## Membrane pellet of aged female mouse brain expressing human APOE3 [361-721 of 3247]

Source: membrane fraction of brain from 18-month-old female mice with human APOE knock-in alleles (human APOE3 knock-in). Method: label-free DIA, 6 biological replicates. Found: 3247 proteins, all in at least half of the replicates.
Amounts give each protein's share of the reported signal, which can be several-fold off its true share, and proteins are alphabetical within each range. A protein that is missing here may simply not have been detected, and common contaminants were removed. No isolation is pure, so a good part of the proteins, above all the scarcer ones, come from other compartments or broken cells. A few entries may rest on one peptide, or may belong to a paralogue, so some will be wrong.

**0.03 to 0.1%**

| gene | protein name | usual location |
| --- | --- | --- |
| Acaa1a | 3-ketoacyl-CoA thiolase A, peroxisomal | peroxisome |
| Acot9 | Acyl-coenzyme A thioesterase 9, mitochondrial | mitochondrion |
| Acsl6 | Long-chain-fatty-acid--CoA ligase 6 | mitochondrion and peroxisome |
| Actr1a | Alpha-centractin | cytoplasm and cytoskeleton |
| Actr1b | Beta-centractin | cytoplasm and cytoskeleton |
| Adam23 | Disintegrin and metalloproteinase domain-containing protein 23 | cell membrane and secreted |
| Adcy5 | Adenylate cyclase type 5 | cell membrane and cell projection |
| Add2 | Beta-adducin | cytoplasm and cytoskeleton |
| Agk | Acylglycerol kinase, mitochondrial | mitochondrion |
| Ahcyl1 | S-adenosylhomocysteine hydrolase-like protein 1 | endoplasmic reticulum and cytoplasm |
| Amph | Amphiphysin | cytoplasmic vesicle and secretory vesicle |
| Ap2s1 | AP-2 complex subunit sigma | cell membrane and membrane |
| Aqp4 | Aquaporin-4 | cell membrane and basolateral cell membrane |
| Arhgdia | Rho GDP-dissociation inhibitor 1 | cytoplasm |
| Arpc1a | Actin-related protein 2/3 complex subunit 1A | cytoplasm and cytoskeleton |
| Atl1 | Atlastin-1 | endoplasmic reticulum and Golgi |
| Atp1b3 | Sodium/potassium-transporting ATPase subunit beta-3 | apical cell membrane and basolateral cell membrane |
| Atp5mk | ATP synthase F(0) complex subunit k, mitochondrial | mitochondrion |
| Atp5pf | ATP synthase peripheral stalk subunit F6, mitochondrial | mitochondrion |
| Atp6v1b1 | V-type proton ATPase subunit B, kidney isoform | apical cell membrane and basolateral cell membrane |
| Bcan | Brevican core protein | secreted and extracellular space |
| Bsn | Protein bassoon | cytoplasm and presynaptic active zone |
| Btf3l4 | Transcription factor BTF3 homolog 4 |  |
| Cacna2d1 | Voltage-dependent calcium channel subunit alpha-2/delta-1 | membrane and cell membrane |
| Cadm4 | Cell adhesion molecule 4 | membrane |
| Calb1 | Calbindin |  |
| Camk2g | Calcium/calmodulin-dependent protein kinase type II subunit gamma | sarcoplasmic reticulum membrane |
| Canx | Calnexin | endoplasmic reticulum and mitochondrion |
| Capzb | F-actin-capping protein subunit beta | cytoplasm and cytoskeleton |
| Cct3 | T-complex protein 1 subunit gamma | cytoplasm |
| Cct8 | T-complex protein 1 subunit theta | cytoplasm and cytoskeleton |
| Cdc42 | Cell division control protein 42 homolog | cell membrane and midbody |
| Cfl1 | Cofilin-1 | nucleus and cytoplasm |
| Cmas | N-acylneuraminate cytidylyltransferase | nucleus |
| Cntnap1 | Contactin-associated protein 1 | membrane and cell junction |
| Comtd1 | Catechol O-methyltransferase domain-containing protein 1 | membrane |
| Cplx2 | Complexin-2 | cytoplasm and cytosol |
| Cpne6 | Copine-6 | cytoplasm and cell membrane |
| Crmp1 | Dihydropyrimidinase-related protein 1 | cytoplasm and cytoskeleton |
| Ctnna2 | Catenin alpha-2 | cell membrane and cytoplasm |
| Cttnbp2 | Cortactin-binding protein 2 | cytoplasm and cell cortex |
| Dclk1 | Serine/threonine-protein kinase DCLK1 |  |
| Dctn2 | Dynactin subunit 2 | cytoplasm and cytoskeleton |
| Ddost | Dolichyl-diphosphooligosaccharide--protein glycosyltransferase 48 kDa subunit | endoplasmic reticulum |
| Ddx39b | Spliceosome RNA helicase Ddx39b | nucleus and cytoplasm |
| Ddx5 | Probable ATP-dependent RNA helicase DDX5 | nucleus and nucleolus |
| Dmd | Dystrophin | cell membrane and sarcolemma |
| Dnm1l | Dynamin-1-like protein | cytoplasm and cytosol |
| Dnm2 | Dynamin-2 | cytoplasm and cytoskeleton |
| Dpysl3 | Dihydropyrimidinase-related protein 3 | cytoplasm and cell projection |
| Dst | Dystonin | cytoplasm and cytoskeleton |
| Erc2 | ERC protein 2 | cytoplasm and synapse |
| Etfb | Electron transfer flavoprotein subunit beta | mitochondrion |
| Fis1 | Mitochondrial fission 1 protein | mitochondrion and peroxisome |
| Fkbp2 | Peptidyl-prolyl cis-trans isomerase FKBP2 | endoplasmic reticulum |
| Flot1 | Flotillin-1 | cell membrane and endosome |
| Flot2 | Flotillin-2 | cell membrane and membrane |
| Gap43 | Neuromodulin | cell membrane and cell projection |
| Gatd3 | Glutamine amidotransferase-like class 1 domain-containing protein 3, mitochondrial | mitochondrion |
| Gdap1l1 | Ganglioside-induced differentiation-associated protein 1-like 1 |  |
| Gna11 | Guanine nucleotide-binding protein subunit alpha-11 | cell membrane and cytoplasm |
| Gpi | Glucose-6-phosphate isomerase | cytoplasm and secreted |
| Gria2 | Glutamate receptor 2 | cell membrane and postsynaptic cell membrane |
| Grm3 | Metabotropic glutamate receptor 3 | cell membrane |
| Gstp1 | Glutathione S-transferase P 1 | cytoplasm and mitochondrion |
| H1-5 | Histone H1.5 | nucleus and chromosome |
| H2bc26 | Histone H2B type 3-B | nucleus and chromosome |
| Hnrnpd | Heterogeneous nuclear ribonucleoprotein D0 | nucleus and cytoplasm |
| Hnrnpl | Heterogeneous nuclear ribonucleoprotein L | nucleus and nucleoplasm |
| Homer1 | Homer protein homolog 1 | cytoplasm and postsynaptic density |
| Hsp90b1 | Endoplasmin | endoplasmic reticulum and sarcoplasmic reticulum lumen |
| Hspa12a | Heat shock 70 kDa protein 12A | cytoplasm and nucleus |
| Hspa2 | Heat shock-related 70 kDa protein 2 | cytoplasm and cytoskeleton |
| Hspa4 | Heat shock 70 kDa protein 4 | cytoplasm |
| Icam5 | Intercellular adhesion molecule 5 | membrane |
| Itpr1 | Inositol 1,4,5-trisphosphate-gated calcium channel ITPR1 | endoplasmic reticulum and cytoplasmic vesicle |
| L1cam | Neural cell adhesion molecule L1 | cell membrane and cell projection |
| Ldha | L-lactate dehydrogenase A chain | cytoplasm |
| Lgi3 | Leucine-rich repeat LGI family member 3 | secreted and cytoplasmic vesicle |
| Lmna | Prelamin-A/C | nucleus and nucleoplasm |
| Lrrc59 | Leucine-rich repeat-containing protein 59 | microsome membrane and endoplasmic reticulum |
| Maoa | Amine oxidase [flavin-containing] A | mitochondrion |
| Map1lc3b | Microtubule-associated protein 1 light chain 3 beta | cytoplasmic vesicle and autophagosome membrane |
| Mtatp8 | ATP synthase F(0) complex subunit 8 | mitochondrion |
| Mtnd1 | NADH-ubiquinone oxidoreductase chain 1 | mitochondrion |
| Mtnd4 | NADH-ubiquinone oxidoreductase chain 4 | mitochondrion |
| Mtx2 | Metaxin-2 | mitochondrion |
| Myef2 | Myelin expression factor 2 | nucleus |
| Myl6 | Myosin light polypeptide 6 |  |
| Ncald | Neurocalcin-delta |  |
| Ncdn | Neurochondrin | cytoplasm and cytosol |
| Nckap1 | Nck-associated protein 1 | cell membrane and cell projection |
| Ndufa2 | NADH dehydrogenase [ubiquinone] 1 alpha subcomplex subunit 2 | mitochondrion |
| Ndufa5 | NADH dehydrogenase [ubiquinone] 1 alpha subcomplex subunit 5 | mitochondrion |
| Ndufa6 | NADH dehydrogenase [ubiquinone] 1 alpha subcomplex subunit 6 | mitochondrion |
| Ndufa7 | NADH dehydrogenase [ubiquinone] 1 alpha subcomplex subunit 7 | mitochondrion |
| Ndufb9 | NADH dehydrogenase [ubiquinone] 1 beta subcomplex subunit 9 | mitochondrion |
| Ndufs6 | NADH dehydrogenase [ubiquinone] iron-sulfur protein 6, mitochondrial | mitochondrion |
| Nipsnap2 | Protein NipSnap homolog 2 | mitochondrion and cytoplasm |
| Nlgn2 | Neuroligin-2 | cell membrane and postsynaptic cell membrane |
| Nrxn3 | Neurexin-3 | presynaptic cell membrane |
| Pafah1b2 | Platelet-activating factor acetylhydrolase IB subunit alpha2 | cytoplasm |
| Palm | Paralemmin-1 | cell membrane and cell projection |
| Pdia6 | Protein disulfide-isomerase A6 | endoplasmic reticulum and cell membrane |
| Pfkm | ATP-dependent 6-phosphofructokinase, muscle type | cytoplasm and cell projection |
| Pfn2 | Profilin-2 | cytoplasm and cytoskeleton |
| Phgdh | D-3-phosphoglycerate dehydrogenase |  |
| Ppp2cb | Serine/threonine-protein phosphatase 2A catalytic subunit beta isoform | cytoplasm and nucleus |
| Prdx1 | Peroxiredoxin-1 | cytoplasm |
| Prkar2b | cAMP-dependent protein kinase type II-beta regulatory subunit | cytoplasm and cell membrane |
| Prxl2a | Peroxiredoxin-like 2A | cytoplasm and secreted |
| Ptprz1 | Receptor-type tyrosine-protein phosphatase zeta | cell membrane and secreted |
| Pura | Transcriptional activator protein Pur-alpha | nucleus |
| Pygb | Glycogen phosphorylase, brain form |  |
| Rab11b | Ras-related protein Rab-11B | recycling endosome membrane and cytoplasmic vesicle |
| Rab14 | Ras-related protein Rab-14 | recycling endosome and early endosome membrane |
| Rab3c | Ras-related protein Rab-3C | cell membrane |
| Rab5c | Ras-related protein Rab-5C | cell membrane and early endosome membrane |
| Rhot1 | Mitochondrial Rho GTPase 1 | mitochondrion |
| Rmdn3 | Regulator of microtubule dynamics protein 3 | mitochondrion and cytoplasm |
| Rpl27a | Large ribosomal subunit protein uL15 | cytoplasm |
| Rplp1 | Large ribosomal subunit protein P1 |  |
| Rplp2 | Large ribosomal subunit protein P2 |  |
| Rps10 | Small ribosomal subunit protein eS10 | cytoplasm and nucleus |
| Rps28 | Small ribosomal subunit protein eS28 | cytoplasm and cytosol |
| Rpsa | Small ribosomal subunit protein uS2 | cell membrane and cytoplasm |
| Sacm1l | Phosphatidylinositol-3-phosphatase SAC1 | endoplasmic reticulum and Golgi |
| Samm50 | Sorting and assembly machinery component 50 homolog | mitochondrion and cytoplasm |
| Scamp5 | Secretory carrier-associated membrane protein 5 | cell membrane and Golgi |
| Septin6 | Septin-6 | cytoplasm and cytoskeleton |
| Septin8 | Septin-8 | cytoplasm and cytoskeleton |
| Sfxn5 | Sideroflexin-5 | mitochondrion |
| Sh3gl2 | Endophilin-A1 | cytoplasm and membrane |
| Slc17a7 | Vesicular glutamate transporter 1 | cytoplasmic vesicle and secretory vesicle |
| Slc25a22 | Mitochondrial glutamate carrier 1 | mitochondrion |
| Slc30a3 | Probable proton-coupled zinc antiporter SLC30A3 | cytoplasmic vesicle and secretory vesicle |
| Slc44a1 | Choline transporter-like protein 1 | cell membrane and mitochondrion |
| Slc6a17 | Sodium-dependent neutral amino acid transporter SLC6A17 | cytoplasmic vesicle and secretory vesicle |
| Slc8a1 | Sodium/calcium exchanger 1 | cell membrane |
| Slc8a2 | Sodium/calcium exchanger 2 | cell membrane and basolateral cell membrane |
| Sod1 | Superoxide dismutase [Cu-Zn] | cytoplasm and nucleus |
| Srcin1 | SRC kinase signaling inhibitor 1 | cytoplasm and cytoskeleton |
| Stip1 | Stress-induced-phosphoprotein 1 | cytoplasm and nucleus |
| Stx12 | Syntaxin-12 | endosome membrane and Golgi |
| Stx1a | Syntaxin-1A | cytoplasmic vesicle and secretory vesicle |
| Sv2b | Synaptic vesicle glycoprotein 2B | cytoplasmic vesicle and secretory vesicle |
| Syt2 | Synaptotagmin-2 | cytoplasmic vesicle and secretory vesicle |
| Tagln3 | Transgelin-3 |  |
| Tardbp | TAR DNA-binding protein 43 | nucleus and cytoplasm |
| Tln2 | Talin-2 | cytoplasm and cell junction |
| Tmem11 | Transmembrane protein 11, mitochondrial | mitochondrion |
| Tomm70 | Mitochondrial import receptor subunit TOM70 | mitochondrion |
| Tubal3 | Tubulin alpha chain-like 3 | cytoplasm and cytoskeleton |
| Uba1 | Ubiquitin-like modifier-activating enzyme 1 | cytoplasm and mitochondrion |
| Ube2n | Ubiquitin-conjugating enzyme E2 N | nucleus and cytoplasm |
| Uqcr10 | Cytochrome b-c1 complex subunit 9 | mitochondrion |

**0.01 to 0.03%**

| gene | name | usual location |
| --- | --- | --- |
| Aak1 | AP2-associated protein kinase 1 | cell membrane and membrane |
| Abr | Active breakpoint cluster region-related protein | cell projection and dendritic spine |
| Acaa2 | 3-ketoacyl-CoA thiolase, mitochondrial | mitochondrion |
| Acly | ATP-citrate synthase | cytoplasm and cytosol |
| Acsl1 | Long-chain-fatty-acid--CoA ligase 1 | mitochondrion and peroxisome |
| Actn4 | Alpha-actinin-4 | nucleus and cytoplasm |
| Actr2 | Actin-related protein 2 | cytoplasm and cytoskeleton |
| Actr3 | Actin-related protein 3 | cytoplasm and cytoskeleton |
| Aifm1 | Apoptosis-inducing factor 1, mitochondrial | mitochondrion and cytoplasm |
| Alcam | CD166 antigen | cell membrane and cell projection |
| Aldh2 | Aldehyde dehydrogenase, mitochondrial | mitochondrion |
| Aldh6a1 | Methylmalonate-semialdehyde/malonate-semialdehyde dehydrogenase [acylating], mitochondrial | mitochondrion |
| Ank3 | Ankyrin-3 | cytoplasm and cytoskeleton |
| Anks1b | Ankyrin repeat and sterile alpha motif domain-containing protein 1B | cytoplasm and nucleus |
| Anxa7 | Annexin A7 |  |
| Apool | MICOS complex subunit Mic27 | mitochondrion |
| Arl8a | ADP-ribosylation factor-like protein 8A | late endosome membrane and lysosome |
| Arl8b | ADP-ribosylation factor-like protein 8B | late endosome membrane and lysosome |
| Arpc2 | Actin-related protein 2/3 complex subunit 2 | cytoplasm and cytoskeleton |
| Arpc3 | Actin-related protein 2/3 complex subunit 3 | cytoplasm and cytoskeleton |
| Asah1 | Acid ceramidase | lysosome and secreted |
| Atad3a | ATPase family AAA domain-containing protein 3A | mitochondrion |
| Atp6v1d | V-type proton ATPase subunit D | membrane and cytoplasmic vesicle |
| Atp6v1f | V-type proton ATPase subunit F | cytoplasmic vesicle and secretory vesicle |
| Atp6v1g2 | V-type proton ATPase subunit G 2 | melanosome and cytoplasmic vesicle |
| Atp8a1 | Phospholipid-transporting ATPase IA | cytoplasmic vesicle and secretory vesicle |
| Bicra | BRD4-interacting chromatin-remodeling complex-associated protein | nucleus |
| Bphl | Serine hydrolase BPHL | mitochondrion |
| Cadm1 | Cell adhesion molecule 1 | cell membrane and synaptic cell membrane |
| Cadm2 | Cell adhesion molecule 2 | cell membrane and synapse |
| Calr | Calreticulin | endoplasmic reticulum and cytoplasm |
| Cap1 | Adenylyl cyclase-associated protein 1 | cell membrane |
| Cct4 | T-complex protein 1 subunit delta | cytoplasm and melanosome |
| Cd81 | CD81 antigen | cell membrane and basolateral cell membrane |
| Cdh13 | Cadherin-13 | cell membrane and cytoplasm |
| Cdh2 | Cadherin-2 | cell membrane and sarcolemma |
| Cdipt | CDP-diacylglycerol--inositol 3-phosphatidyltransferase | endoplasmic reticulum and cell membrane |
| Cds2 | Phosphatidate cytidylyltransferase 2 | endoplasmic reticulum |
| Chchd3 | MICOS complex subunit Mic19 | mitochondrion and cytoplasm |
| Clasp2 | CLIP-associating protein 2 | cytoplasm and cytoskeleton |
| Cntn2 | Contactin-2 | cell membrane |
| Coro1a | Coronin-1A | cytoplasm and cytoskeleton |
| Coro2b | Coronin-2B | cytoplasm and cytoskeleton |
| Cplx1 | Complexin-1 | cytoplasm and cytosol |
| Cryab | Alpha-crystallin B chain | cytoplasm and cytosol |
| Crym | Ketimine reductase mu-crystallin | cytoplasm |
| Csnk2a1 | Casein kinase II subunit alpha | nucleus |
| Csnk2a2 | Casein kinase II subunit alpha' | nucleus and cytoplasm |
| Ctnna1 | Catenin alpha-1 | cytoplasm and cytoskeleton |
| Cyb5r3 | NADH-cytochrome b5 reductase 3 | endoplasmic reticulum and mitochondrion |
| Cyfip1 | Cytoplasmic FMR1-interacting protein 1 | cytoplasm and perinuclear region |
| Cyrib | CYFIP-related Rac1 interactor B | membrane and mitochondrion |
| Cyth2 | Cytohesin-2 | cell membrane and cytoplasm |
| Dbn1 | Drebrin | cytoplasm and cell projection |
| Dctn1 | Dynactin subunit 1 | cytoplasm and cytoskeleton |
| Dlg2 | Disks large homolog 2 | cell membrane and postsynaptic density |
| Dmxl2 | DmX-like protein 2 | cytoplasmic vesicle and secretory vesicle |
| Dnajc11 | DnaJ homolog subfamily C member 11 | mitochondrion |
| Dync1li2 | Cytoplasmic dynein 1 light intermediate chain 2 | cytoplasm and cytoskeleton |
| Dynll2 | Dynein light chain 2, cytoplasmic | cytoplasm and cytoskeleton |
| Dynlrb1 | Dynein light chain roadblock-type 1 | cytoplasm and cytoskeleton |
| Eef1d | Elongation factor 1-delta | nucleus |
| Eef2 | Elongation factor 2 | cytoplasm and nucleus |
| Elmo1 | Engulfment and cell motility protein 1 | cytoplasm and cell membrane |
| Endod1 | Endonuclease domain-containing 1 protein | secreted |
| Epb41l1 | Band 4.1-like protein 1 | cytoplasm and cytoskeleton |
| Epha4 | Ephrin type-A receptor 4 | cell membrane and cell projection |
| Fasn | Fatty acid synthase | cytoplasm and melanosome |
| Fbxo41 | F-box only protein 41 |  |
| Fundc2 | FUN14 domain-containing protein 2 | mitochondrion and nucleus |
| Gabrb2 | Gamma-aminobutyric acid receptor subunit beta-2 | postsynaptic cell membrane and cell membrane |
| Get3 | ATPase GET3 | cytoplasm and endoplasmic reticulum |
| Gh1 | Somatotropin | secreted |
| Gk | Glycerol kinase | mitochondrion and nucleus |
| Glo1 | Lactoylglutathione lyase |  |
| Gna13 | Guanine nucleotide-binding protein subunit alpha-13 | membrane and melanosome |
| Gnas | Guanine nucleotide-binding protein G(s) subunit alpha isoforms XLas | cell membrane and apical cell membrane |
| Grin1 | Glutamate receptor ionotropic, NMDA 1 | cell membrane and postsynaptic cell membrane |
| Grin2a | Glutamate receptor ionotropic, NMDA 2A | cell projection and dendritic spine |
| Hadh | Hydroxyacyl-coenzyme A dehydrogenase, mitochondrial | mitochondrion and nucleus |
| Hadhb | Trifunctional enzyme subunit beta, mitochondrial | mitochondrion and endoplasmic reticulum |
| Hapln2 | Hyaluronan and proteoglycan link protein 2 | secreted and extracellular space |
| Hepacam | Hepatic and glial cell adhesion molecule | cytoplasm and cell membrane |
| Hnrnpm | Heterogeneous nuclear ribonucleoprotein M | nucleus |
| Hsd17b10 | 3-hydroxyacyl-CoA dehydrogenase type-2 | mitochondrion |
| Hsd17b11 | Estradiol 17-beta-dehydrogenase 11 | endoplasmic reticulum and lipid droplet |
| Hsd17b4 | Peroxisomal multifunctional enzyme type 2 | peroxisome |
| Hspa4l | Heat shock 70 kDa protein 4L | cytoplasm and nucleus |
| Hyou1 | Hypoxia up-regulated protein 1 | endoplasmic reticulum |
| Idh2 | Isocitrate dehydrogenase [NADP], mitochondrial | mitochondrion |
| Iqsec1 | IQ motif and SEC7 domain-containing protein 1 | cytoplasm and nucleus |
| Kcna2 | Potassium voltage-gated channel subfamily A member 2 | cell membrane and membrane |
| Kcnc3 | Voltage-gated potassium channel KCNC3 | cell membrane and presynaptic cell membrane |
| Khsrp | Far upstream element-binding protein 2 | nucleus and cytoplasm |
| Kif2a | Kinesin-like protein KIF2A | cytoplasm and cytoskeleton |
| Kpnb1 | Importin subunit beta-1 | cytoplasm and nucleus |
| Kras | GTPase KRas | cell membrane and endomembrane system |
| Lama5 | Laminin subunit alpha-5 | secreted and extracellular space |
| Lamb2 | Laminin subunit beta-2 | secreted and extracellular space |
| Lap3 | Cytosol aminopeptidase | cytoplasm |
| Lmnb2 | Lamin-B2 | nucleus |
| Lrrc57 | Leucine-rich repeat-containing protein 57 | membrane |
| Map1lc3a | Microtubule-associated protein 1 light chain 3 alpha | endomembrane system and cytoplasmic vesicle |
| Mff | Mitochondrial fission factor | mitochondrion and peroxisome |
| Mgll | Monoglyceride lipase | cytoplasm and cytosol |
| Mpp2 | MAGUK p55 subfamily member 2 | cell projection and dendrite |
| Mtarc2 | Mitochondrial amidoxime reducing component 2 | mitochondrion and peroxisome |
| Mtch1 | Mitochondrial carrier homolog 1 | mitochondrion |
| Myh9 | Myosin-9 | cytoplasm and cytoskeleton |
| Myl12b | Myosin regulatory light chain 12B |  |
| Myo1d | Unconventional myosin-Id | cytoplasm and perikaryon |
| Napa | Alpha-soluble NSF attachment protein | cell membrane |
| Ncam2 | Neural cell adhesion molecule 2 | cell membrane |
| Nceh1 | Neutral cholesterol ester hydrolase 1 | cell membrane and microsome |
| Ndrg1 | Protein NDRG1 | cytoplasm and cytosol |
| Ndrg3 | Protein NDRG3 |  |
| Ndufa1 | NADH dehydrogenase [ubiquinone] 1 alpha subcomplex subunit 1 | mitochondrion |
| Ndufa11 | NADH dehydrogenase [ubiquinone] 1 alpha subcomplex subunit 11 | mitochondrion |
| Ndufb7 | NADH dehydrogenase [ubiquinone] 1 beta subcomplex subunit 7 | mitochondrion |
| Nlgn3 | Neuroligin-3 | cell membrane and synapse |
| Npepps | Puromycin-sensitive aminopeptidase | cytoplasm and cytosol |
| Npm1 | Nucleophosmin | nucleus and nucleolus |
| Ociad2 | OCIA domain-containing protein 2 | endosome and mitochondrion |
| Opalin | Opalin | cell membrane |
| Oxct1 | Succinyl-CoA:3-ketoacid coenzyme A transferase 1, mitochondrial | mitochondrion |
| Pcmt1 | Protein-L-isoaspartate(D-aspartate) O-methyltransferase | cytoplasm and cytosol |
| Pcyox1l | Prenylcysteine oxidase 1-like | secreted |
| Pde2a | cGMP-dependent 3',5'-cyclic phosphodiesterase | cytoplasm and mitochondrion |
| Pdhx | Pyruvate dehydrogenase protein X component, mitochondrial | mitochondrion |
| Pfkp | ATP-dependent 6-phosphofructokinase, platelet type | cytoplasm |
| Pi4ka | Phosphatidylinositol 4-kinase alpha | cytoplasm and cell membrane |
| Plcb1 | 1-phosphatidylinositol 4,5-bisphosphate phosphodiesterase beta-1 | nucleus and cytoplasm |
| Ppp1cb | Serine/threonine-protein phosphatase PP1-beta catalytic subunit | cytoplasm and nucleus |
| Ppp1r7 | Protein phosphatase 1 regulatory subunit 7 | nucleus |
| Ppp1r9b | Neurabin-2 | cytoplasm and cytoskeleton |
| Ppp3cc | Serine/threonine-protein phosphatase 2B catalytic subunit gamma isoform | mitochondrion |
| Ppp3r1 | Calcineurin subunit B type 1 | cytoplasm and cytosol |
| Prdx6 | Peroxiredoxin-6 | cytoplasm and lysosome |
| Prkaca | cAMP-dependent protein kinase catalytic subunit alpha | cytoplasm and cell membrane |
| Prkcb | Protein kinase C beta type | cytoplasm and nucleus |
| Prrt2 | Proline-rich transmembrane protein 2 | cell membrane and presynaptic cell membrane |
| Psd | PH and SEC7 domain-containing protein 1 | cell membrane and cell projection |
| Psip1 | PC4 and SFRS1-interacting protein | nucleus |
| Qdpr | Dihydropteridine reductase |  |
| Rab1b | Ras-related protein Rab-1B | cytoplasm and membrane |
| Rab6b | Ras-related protein Rab-6B | Golgi and endoplasmic reticulum |
| Rap2a | Ras-related protein Rap-2a | midbody and cell projection |
| Rbmxl1 | RNA binding motif protein, X-linked-like-1 | nucleus |
| Reep2 | Receptor expression-enhancing protein 2 | membrane |
| Rhog | Rho-related GTP-binding protein RhoG | cell membrane |
| Rogdi | Protein rogdi homolog | nucleus and presynapse |
| Rph3a | Rabphilin-3A | cytoplasmic vesicle and secretory vesicle |
| Rpl12 | Large ribosomal subunit protein uL11 | cytoplasm |
| Rpl13 | Large ribosomal subunit protein eL13 | cytoplasm |
| Rpl14 | Large ribosomal subunit protein eL14 | cytoplasm |
| Rpl18 | Large ribosomal subunit protein eL18 | cytoplasm and cytosol |
| Rpl22 | Large ribosomal subunit protein eL22 | cytoplasm |
| Rpl4 | Large ribosomal subunit protein uL4 | cytoplasm |
| Rpl6 | Large ribosomal subunit protein eL6 | cytoplasm and cytosol |
| Rpl7 | Large ribosomal subunit protein uL30 | cytoplasm |
| Rplp0 | Large ribosomal subunit protein uL10 | nucleus and cytoplasm |
| Rpn1 | Dolichyl-diphosphooligosaccharide--protein glycosyltransferase subunit 1 | endoplasmic reticulum |
| Rpn2 | Dolichyl-diphosphooligosaccharide--protein glycosyltransferase subunit 2 | endoplasmic reticulum |
| Rps13 | Small ribosomal subunit protein uS15 | cytoplasm and nucleus |
| Rps16 | Small ribosomal subunit protein uS9 | cytoplasm and nucleus |
| Rps18 | Small ribosomal subunit protein uS13 | cytoplasm |
| Rps25 | Small ribosomal subunit protein eS25 | cytoplasm |
| Rufy3 | Protein RUFY3 | cytoplasm and endomembrane system |
| S100b | Protein S100-B | cytoplasm and nucleus |
| Sccpdh | Saccharopine dehydrogenase-like oxidoreductase |  |
| Sec22b | Vesicle-trafficking protein SEC22b | endoplasmic reticulum and Golgi |
| Septin2 | Septin-2 | cytoplasm and cytoskeleton |
| Septin9 | Septin-9 | cytoplasm and cytoskeleton |
| Sfpq | Splicing factor, proline- and glutamine-rich | nucleus and cytoplasm |
| Sh3bgrl2 | SH3 domain-binding glutamic acid-rich-like protein 2 | nucleus |
| Shank2 | SH3 and multiple ankyrin repeat domains protein 2 | apical cell membrane and cytoplasm |
| Slc12a2 | Solute carrier family 12 member 2 | basolateral cell membrane |
| Slc1a4 | Neutral amino acid transporter A | membrane and melanosome |
| Slc25a13 | Electrogenic aspartate/glutamate antiporter SLC25A13, mitochondrial | mitochondrion |
| Snap47 | Synaptosomal-associated protein 47 | endomembrane system and cytoplasm |
| Snca | Alpha-synuclein | cytoplasm and membrane |
| Snrpd3 | Small nuclear ribonucleoprotein Sm D3 | cytoplasm and cytosol |
| Snrpg | Small nuclear ribonucleoprotein G | cytoplasm and cytosol |
| Stoml2 | Stomatin-like protein 2, mitochondrial | cell membrane and mitochondrion |
| Stx2 | Syntaxin-2 | membrane |
| Syncrip | Heterogeneous nuclear ribonucleoprotein Q | nucleus and nucleoplasm |
| Synj1 | Synaptojanin-1 | cytoplasm and perinuclear region |
| Synpo | Synaptopodin | cytoplasm and cytoskeleton |
| Syt12 | Synaptotagmin-12 | cytoplasmic vesicle and secretory vesicle |
| Timm13 | Mitochondrial import inner membrane translocase subunit Tim13 | mitochondrion |
| Tkt | Transketolase |  |
| Tmem33 | Transmembrane protein 33 | endoplasmic reticulum and melanosome |
| Tmod2 | Tropomodulin-2 | cytoplasm and cytoskeleton |
| Tmpo | Lamina-associated polypeptide 2, isoforms beta/delta/epsilon/gamma | nucleus and chromosome |
| Tollip | Toll-interacting protein | cytoplasm and endosome |
| Tpm1 | Tropomyosin alpha-1 chain | cytoplasm and cytoskeleton |
| Tsn | Translin | cytoplasm and nucleus |
| Tubb2b | Tubulin beta-2B chain | cytoplasm and cytoskeleton |
| Uchl1 | Ubiquitin carboxyl-terminal hydrolase isozyme L1 | cytoplasm and endoplasmic reticulum |
| Usp5 | Ubiquitin carboxyl-terminal hydrolase 5 | cytoplasm and stress granule |
| Vamp1 | Vesicle-associated membrane protein 1 | cytoplasmic vesicle and secretory vesicle |
| Vapb | Vesicle-associated membrane protein-associated protein B | endoplasmic reticulum |
| Vat1 | Synaptic vesicle membrane protein VAT-1 homolog | cytoplasm and mitochondrion |
| Wars1 | Tryptophan--tRNA ligase, cytoplasmic | cytoplasm |
| Wdr1 | WD repeat-containing protein 1 | cytoplasm and cytoskeleton |